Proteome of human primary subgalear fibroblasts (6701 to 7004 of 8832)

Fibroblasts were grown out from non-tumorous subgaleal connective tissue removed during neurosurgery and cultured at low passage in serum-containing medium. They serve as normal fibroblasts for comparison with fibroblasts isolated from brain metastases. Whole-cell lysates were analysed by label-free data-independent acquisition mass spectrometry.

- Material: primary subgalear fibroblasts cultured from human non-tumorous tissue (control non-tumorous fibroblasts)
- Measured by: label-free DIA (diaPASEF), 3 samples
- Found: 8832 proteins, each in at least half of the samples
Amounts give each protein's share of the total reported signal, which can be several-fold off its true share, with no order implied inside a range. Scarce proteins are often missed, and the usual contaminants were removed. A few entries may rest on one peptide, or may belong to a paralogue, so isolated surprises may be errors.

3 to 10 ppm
- A4GALT [Q9NPC4]
- ABCA2 [Q9BZC7]
- ABHD14A [Q9BUJ0]
- ABL2 [P42684]
- ACAP3 [Q96P50]
- ACSL5 [Q9ULC5]
- ACSS1 [Q9NUB1]
- ADCY6 [O43306]
- AFG1L [Q8WV93]
- AHI1 [Q8N157]
- AKAP10 [O43572]
- AKAP17A [Q02040]
- ALG13 [Q9NP73]
- ALKBH6 [Q3KRA9]
- ALPL [P05186]
- ANKS3 [Q6ZW76]
- APBA1 [Q02410]
- APOBEC3G [Q9HC16]
- ARHGAP22 [Q7Z5H3]
- ARHGAP26 [Q9UNA1]
- ARHGEF28 [Q8N1W1]
- ATF6B [Q99941]
- ATG4C [Q96DT6]
- BACE1 [P56817]
- BCAR3 [O75815]
- BCL7B [Q9BQE9]
- BCL7C [Q8WUZ0]
- BGN [P21810]
- BICD1 [Q96G01]
- BLTP3A [Q6BDS2]
- BMI1 [P35226]
- BRD1 [O95696]
- BRD2 [P25440]
- C18orf21 [Q32NC0]
- C18orf32 [Q8TCD1]
- C5orf24 [Q7Z6I8]
- CACFD1 [Q9UGQ2]
- CAMKK1 [Q8N5S9]
- CAMSAP1 [Q5T5Y3]
- CBR4 [Q8N4T8]
- CCDC186 [Q7Z3E2]
- CCNT1 [O60563]
- CDK12 [Q9NYV4]
- CDR2 [Q01850]
- CEND1 [Q8N111]
- CEP68 [Q76N32]
- CERS5 [Q8N5B7]
- CHD2 [O14647]
- CHD8 [Q9HCK8]
- CHPT1 [Q8WUD6]
- CHSY1 [Q86X52]
- CHURC1 [Q8WUH1]
- CLIP4 [Q8N3C7]
- CLK3 [P49761]
- COL13A1 [Q5TAT6]
- COL4A1 [P02462]
- COQ9 [O75208]
- COX11 [Q9Y6N1]
- CTAGE9 [A4FU28]
- CUL9 [Q8IWT3]
- DAB1 [O75553]
- DCAF16 [Q9NXF7]
- DDX53 [Q86TM3]
- DEPDC5 [O75140]
- DESI2 [Q9BSY9]
- DFFB [O76075]
- DGCR8 [Q8WYQ5]
- DNAL1 [Q4LDG9]
- DOCK4 [Q8N1I0]
- DSE [Q9UL01]
- EBF2 [Q9HAK2]
- ECHDC2 [Q86YB7]
- EDNRA [P25101]
- EEF1AKMT1 [Q8WVE0]
- ELAC1 [Q9H777]
- ELF1 [P32519]
- ENTPD5 [O75356]
- EPB41L4A [Q9HCS5]
- ERAL1 [O75616]
- ERCC5 [P28715]
- ETNK1 [Q9HBU6]
- FAM210A [Q96ND0]
- FAM219B [Q5XKK7]
- FAM234B [A2RU67]
- FAM3A [P98173]
- FBXL3 [Q9UKT7]
- FBXW2 [Q9UKT8]
- FCF1 [Q9Y324]
- FNBP4 [Q8N3X1]
- FOSL2 [P15408]
- FOXRED2 [Q8IWF2]
- FZD7 [O75084]
- GEMIN2 [O14893]
- GID4 [Q8IVV7]
- HACE1 [Q8IYU2]
- HMCN2 [Q8NDA2]
- HMG20A [Q9NP66]
- HPS1 [Q92902]
- ICOSLG [O75144]
- IFT88 [Q13099]
- IQSEC2 [Q5JU85]
- ITGA6 [P23229]
- ITGBL1 [O95965]
- JOSD2 [Q8TAC2]
- KBTBD2 [Q8IY47]
- KCND3 [Q9UK17]
- KCTD18 [Q6PI47]
- KDM2A [Q9Y2K7]
- KDM4B [O94953]
- KDM5A [P29375]
- KDM5C [P41229]
- KDM5D [Q9BY66]
- KHNYN [O15037]
- KIF21A [Q7Z4S6]
- KIN [O60870]
- KMT2D [O14686]
- KXD1 [Q9BQD3]
- LAMA1 [P25391]
- LDB1 [Q86U70]
- LEPROT [O15243]
- LMO4 [P61968]
- LRP6 [O75581]
- LRRC28 [Q86X40]
- LRRC8E [Q6NSJ5]
- LSP1 [P33241]
- LY96 [Q9Y6Y9]
- MADD [Q8WXG6]
- MAP3K8 [P41279]
- MARF1 [Q9Y4F3]
- MAX [P61244]
- MED13 [Q9UHV7]
- MED18 [Q9BUE0]
- MED24 [O75448]
- MED28 [Q9H204]
- MEF2A [Q02078]
- MEF2D [Q14814]
- METTL2B [Q6P1Q9]
- MFAP2 [P55001]
- MIGA2 [Q7L4E1]
- MINDY1 [Q8N5J2]
- MORF4L2 [Q15014]
- MRM1 [Q6IN84]
- MSX2 [P35548]
- MTERF4 [Q7Z6M4]
- MTFR1 [Q15390]
- MTHFSD [Q2M296]
- MUC1 [P15941]
- MUL1 [Q969V5]
- MYH15 [Q9Y2K3]
- MYO9A [B2RTY4]
- MYRFL [Q96LU7]
- NAA16 [Q6N069]
- NAP1L5 [Q96NT1]
- NCAPG2 [Q86XI2]
- NCOA3 [Q9Y6Q9]
- NDUFAF1 [Q9Y375]
- NIPA2 [Q8N8Q9]
- NKRF [O15226]
- NOM1 [Q5C9Z4]
- NOP53 [Q9NZM5]
- NR4A3 [Q92570]
- NSL1 [Q96IY1]
- NSUN5 [Q96P11]
- NTAQ1 [Q96HA8]
- NUP210 [Q8TEM1]
- NUP42 [O15504]
- OMA1 [Q96E52]
- OSBP2 [Q969R2]
- PAM16 [Q9Y3D7]
- PANK1 [Q8TE04]
- PCDHGA3 [Q9Y5H0]
- PCDHGB5 [Q9Y5G0]
- PCIF1 [Q9H4Z3]
- PDCD2 [Q16342]
- PDE8A [O60658]
- PECR [Q9BY49]
- PGAP1 [Q75T13]
- PGBD3 [Q8N328]
- PGS1 [Q32NB8]
- PHACTR4 [Q8IZ21]
- PIP5KL1 [Q5T9C9]
- PISD [Q9UG56]
- PJA2 [O43164]
- PLBD1 [Q6P4A8]
- PLPP2 [O43688]
- PMF1 [Q6P1K2]
- PNMA1 [Q8ND90]
- POLB [P06746]
- POLR2F [P61218]
- POMT1 [Q9Y6A1]
- POMT2 [Q9UKY4]
- PPM1H [Q9ULR3]
- PPP1R35 [Q8TAP8]
- PPP1R3F [Q6ZSY5]
- PPP2R2D [Q66LE6]
- PPP4R3B [Q5MIZ7]
- PRELP [P51888]
- PRIM2 [P49643]
- PRKG2 [Q13237]
- PRMT2 [P55345]
- PRPF18 [Q99633]
- PRPH [P41219]
- PSEN2 [P49810]
- PTCD1 [O75127]
- PTCH1 [Q13635]
- PXMP2 [Q9NR77]
- PYGO2 [Q9BRQ0]
- R3HDM2 [Q9Y2K5]
- R3HDM4 [Q96D70]
- RAD54L [Q92698]
- RAPGEF6 [Q8TEU7]
- RBFA [Q8N0V3]
- RBKS [Q9H477]
- RCE1 [Q9Y256]
- RIN3 [Q8TB24]
- RIOK1 [Q9BRS2]
- RNF135 [Q8IUD6]
- RPP21 [Q9H633]
- RPUSD2 [Q8IZ73]
- RSL24D1 [Q9UHA3]
- SCAI [Q8N9R8]
- SCAPER [Q9BY12]
- SCD5 [Q86SK9]
- SELENOS [Q9BQE4]
- SENP8 [Q96LD8]
- SERINC5 [Q86VE9]
- SFRP4 [Q6FHJ7]
- SFSWAP [Q12872]
- SKI [P12755]
- SLC1A1 [P43005]
- SLC22A4 [Q9H015]
- SLC25A15 [Q9Y619]
- SLC2A5 [P22732]
- SLC35A2 [P78381]
- SLC35F2 [Q8IXU6]
- SLC7A6 [Q92536]
- SMARCAD1 [Q9H4L7]
- SMG7 [Q92540]
- SNCG [O76070]
- SNIP1 [Q8TAD8]
- SP110 [Q9HB58]
- SPECC1 [Q5M775]
- SPOCK1 [Q08629]
- SPTBN2 [O15020]
- SSH1 [Q8WYL5]
- STK32C [Q86UX6]
- STRBP [Q96SI9]
- STXBP6 [Q8NFX7]
- STYX [Q8WUJ0]
- SULT1A1 [P50225]
- SUPT20H [Q8NEM7]
- SURF2 [Q15527]
- SUSD6 [Q92537]
- TAPBPL [Q9BX59]
- TBC1D25 [Q3MII6]
- TBC1D31 [Q96DN5]
- TCEAL9 [Q9UHQ7]
- TCTN1 [Q2MV58]
- TENT5A [Q96IP4]
- TERF2IP [Q9NYB0]
- THAP11 [Q96EK4]
- THBS3 [P49746]
- TIMM17A [Q99595]
- TMEM161A [Q9NX61]
- TMEM167B [Q9NRX6]
- TMEM62 [Q0P6H9]
- TMEM94 [Q12767]
- TMPPE [Q6ZT21]
- TNK2 [Q07912]
- TP53INP2 [Q8IXH6]
- TRABD [Q9H4I3]
- TRAF3IP1 [Q8TDR0]
- TRIM13 [O60858]
- TRIT1 [Q9H3H1]
- TRMT2B [Q96GJ1]
- TRMT61B [Q9BVS5]
- TRPM7 [Q96QT4]
- TSPAN10 [Q9H1Z9]
- TTI1 [O43156]
- TUT4 [Q5TAX3]
- TWSG1 [Q9GZX9]
- UBE2J1 [Q9Y385]
- UBXN2A [P68543]
- UGT3A2 [Q3SY77]
- USF1 [P22415]
- USP3 [Q9Y6I4]
- USP9Y [O00507]
- VSNL1 [P62760]
- WDCP [Q9H6R7]
- WIZ [O95785]
- WWOX [Q9NZC7]
- ZBTB11 [O95625]
- ZFAND3 [Q9H8U3]
- ZFAND5 [O76080]
- ZHX3 [Q9H4I2]
- ZNF318 [Q5VUA4]
- ZNF512B [Q96KM6]
- ZNF521 [Q96K83]
- ZNF574 [Q6ZN55]
- ZNF787 [Q6DD87]
- ZNF791 [Q3KP31]
- ZNF845 [Q96IR2]
- ZNHIT3 [Q15649]
- ZSCAN18 [Q8TBC5]